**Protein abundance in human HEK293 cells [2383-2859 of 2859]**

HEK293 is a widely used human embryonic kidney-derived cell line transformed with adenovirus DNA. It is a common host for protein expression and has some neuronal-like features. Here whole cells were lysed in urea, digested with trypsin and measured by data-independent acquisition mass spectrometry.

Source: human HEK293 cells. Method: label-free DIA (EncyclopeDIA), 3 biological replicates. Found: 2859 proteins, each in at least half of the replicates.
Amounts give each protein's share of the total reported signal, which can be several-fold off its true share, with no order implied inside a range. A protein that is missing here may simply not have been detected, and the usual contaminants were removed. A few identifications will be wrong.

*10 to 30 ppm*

- ABCF3
- ABCG2
- ACACB
- ACBD5
- ADPRS
- AP3M1
- ARHGEF1
- ARL2BP
- ATG4B
- ATP2A3
- BCS1L
- CAMSAP3
- CAVIN1
- CBX8
- CCDC6
- CD59
- CEP55
- CLASP1
- COQ9
- CRLF3
- CST3
- CTNNBL1
- DBT
- DCAF8
- DHX8
- DIDO1
- DOCK7
- DOHH
- EHMT1
- EIF2B1
- ELOA
- EPB41L5
- ETHE1
- EXOC7
- EXOSC7
- FHL2
- GLMN
- GLYR1
- GOLPH3L
- HARS2
- HEXIM1
- HID1
- HMBS
- HMG20A
- HMOX2
- IL18
- ILK
- KIAA2013
- KIF1C
- KPNA4
- LDLR
- LYN
- MARCHF5
- MCCC1
- MECP2
- MEN1
- METTL13
- MID1
- MLPH
- MON2
- MRPL1
- MSH3
- NACC1
- NBAS
- NBN
- NCAM2
- NCAPD3
- NCKAP1
- NDRG1
- NELFCD
- NOP9
- NSUN5
- NUP62
- PAXX
- PLXNB2
- POGZ
- POLR1E
- PPCS
- PPM1B
- PRKCD
- PTPMT1
- PTPRF
- QTRT1
- RAB3GAP2
- RIMOC1
- RING1
- RNGTT
- RPRD2
- RRP15
- RRP8
- SCCPDH
- SLC16A1
- SLC25A10
- SLC30A1
- SPAG5
- SPATS2
- STARD10
- STEAP4
- SVIL
- TDRKH
- THOC7
- TNPO2
- TPD52L1
- TTC38
- UBQLN2
- UBR5
- UTP20
- VPS26B
- VPS33A
- VPS33B
- WDR3
- YKT6
- YME1L1
- ZC3H13
- ZNF638
- ZPR1

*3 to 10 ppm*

- ABHD12
- ACOX3
- ADNP
- AGAP3
- AGFG1
- AGRN
- AHCTF1
- AKAP1
- AKAP8L
- AKR1C3
- ALAD
- ALG9
- ANAPC1
- ANAPC4
- ANK3
- AP1M2
- APIP
- ARFGEF3
- ARMC10
- ARRB1
- ATG16L1
- ATG7
- ATP2B4
- ATRX
- ATXN2
- BAG5
- BCAS1
- BDH1
- BIRC6
- BOD1L1
- BRK1
- BTAF1
- C5orf22
- C8orf82
- CDC16
- CDC42BPB
- CDC42BPG
- CEBPB
- CENPB
- CERT1
- CETN2
- CISD1
- CIZ1
- CLIP1
- CLN3
- CNOT10
- CPM
- CRYBG1
- CSNK1D
- CSTB
- CTBP1
- CTCF
- CUL5
- CUX1
- DCAF13
- DDA1
- DDX10
- DDX31
- DHTKD1
- DIABLO
- DMD
- DNAAF10
- DNAJB12
- DNAJC1
- DPP7
- DUS2
- EEFSEC
- EGFR
- EHD1
- EHD2
- EIF1AX
- ELP2
- EMC3
- EMC7
- EPS15
- ERGIC1
- ESRP1
- FAM83H
- FANCD2
- FBP2
- FOLR1
- FUT8
- GAK
- GBE1
- GCC2
- GFRA1
- GIT1
- GNPAT
- GOLGA5
- GRIPAP1
- GRN
- GSDME
- GTF2F2
- GTF3C2
- GTF3C4
- HACL1
- HAX1
- HDDC2
- HDHD3
- HDHD5
- HSD17B11
- HSD17B8
- HTT
- ICAM1
- IGF1R
- INTS13
- IRF2BPL
- ISG15
- ITGB4
- ITPK1
- ITPR2
- KDM3B
- KIF22
- L1RE1
- LACTB
- LCMT1
- LIG1
- LRRC41
- LUZP1
- MACROD1
- MARK2
- MBD3
- MCAM
- MCU
- MEMO1
- MEPCE
- MFF
- MFN2
- MGMT
- MGST1
- MPHOSPH8
- MPP7
- MRPS18B
- MRPS6
- MTRR
- MYO18A
- MYO1F
- MYO5C
- MYPN
- NAGA
- NAGLU
- NCEH1
- NEMF
- NNMT
- NOM1
- NOTCH2
- NPEPL1
- NQO1
- NSD2
- NT5DC2
- NUDCD1
- NUDT16L1
- NUP58
- OAS3
- ORC3
- OSBPL9
- OSTF1
- OTULIN
- PABPC4L
- PAK1IP1
- PALLD
- PARP9
- PCID2
- PDHX
- PDLIM7
- PEX19
- PIR
- PKIB
- PLPBP
- PMM2
- PNKP
- POLR3C
- POLRMT
- PPIE
- PPP1R2
- PPP1R8
- PPP6R3
- PREB
- PROCR
- PRRC2A
- PRRC2B
- PYCARD
- PYCR3
- QSOX2
- RAB12
- RAB1C
- RAB2B
- RAB8B
- RBM17
- RBM47
- RBPMS
- REPIN1
- REPS1
- REXO4
- RFC5
- RHEB
- RNF114
- RNF213
- RPRD1A
- RRAS2
- RXRA
- S100A16
- SBNO1
- SCD
- SCML2
- SEPTIN6
- SIL1
- SLC12A9
- SLC25A22
- SLC27A2
- SLC4A7
- SLC7A1
- SMARCD1
- SMARCD2
- SNCG
- SPDL1
- SRC
- SRSF5
- STAMBP
- STAT2
- STK24
- STX16
- TACSTD2
- TARBP2
- TATDN1
- TBC1D4
- TELO2
- TFIP11
- TGOLN2
- TM9SF4
- TMF1
- TRAF2
- TRIP6
- TSEN34
- TTC4
- TTC9C
- TTF2
- TUBGCP2
- TXNDC9
- TYMP
- UBE4B
- USP6
- USP8
- UTP3
- VANGL1
- VAV2
- VPS26C
- WDHD1
- WDR33
- WDR70
- WDR74
- WDR82
- WNK1
- WRNIP1
- ZFPL1
- ZFYVE16
- ZNF185
- ZNF787
- ZW10

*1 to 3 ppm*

- ABCC4
- ABHD14B
- ACSL1
- AGR3
- AKAP9
- AMPD2
- ANXA9
- ARFIP2
- ARMCX3
- ATP11C
- BCAM
- CA12
- CAPS
- CDC42EP4
- CELSR2
- CGN
- COG3
- DNAJC13
- EFEMP1
- ENOSF1
- EPB41L1
- ERCC6
- EVPL
- FAM114A1
- GALNT4
- GATA3
- GDA
- GDPD3
- HAGH
- IGFBP2
- IGSF1
- IMPA2
- INPP4B
- JAK1
- KAT7
- KGD4
- KRT20
- L1CAM
- LAD1
- LRRC1
- LY6K
- MISP
- MLYCD
- NARS2
- NDC1
- NFKB2
- P3H2
- PAGE1
- PAPOLA
- PARP4
- PEG10
- PFKFB2
- PLCB3
- PPP1R3D
- PRSS23
- PTGR2
- RAB22A
- RABGGTA
- S100A14
- SCRN2
- SDF4
- SDHAF2
- SH3KBP1
- SPATA20
- SQLE
- TANC2
- TAP1
- TCEAL4
- TMEM106B
- TPRN
- TRNT1
- UBE3A
- USP32
- WASHC5
- YAP1
- YY1
- ZMYM2

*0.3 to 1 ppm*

- ALG2
- BUD23
- CASKIN2
- CLDN3
- CLIC3
- COG4
- EXOC2
- KANK2
- LAMA5
- MARK3
- OAS1
- OXSM
- PCK1
- RBM45
- SH2D4A
- TNS3
- TRIM4
- TSPYL5
- URB1
- ZNF217

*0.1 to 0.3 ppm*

- CIB1
- KIF21A
- PDPR
- SYTL5
- TJP3